Title: Oryza sativa LOC_Os10g01100 non-specific serine/threonine protein kinase

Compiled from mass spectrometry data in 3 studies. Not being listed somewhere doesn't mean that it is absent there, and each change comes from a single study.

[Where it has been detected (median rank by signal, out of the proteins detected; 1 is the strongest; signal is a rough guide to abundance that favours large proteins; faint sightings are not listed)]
• leaf (Oryza sativa with Magnaporthe oryzae)	no. 410 of 2300 (1 study)
• leaf	no. 2000 of 4500 (2 studies, 1200 to 2700)

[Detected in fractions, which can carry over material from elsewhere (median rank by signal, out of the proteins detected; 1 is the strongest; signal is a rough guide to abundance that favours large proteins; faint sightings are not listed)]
• shoot, extracellular vesicles (Oryza sativa with Rhizoctonia solani)	no. 760 of 3300 (1 study)
• shoot, extracellular vesicles	no. 850 of 3900 (1 study)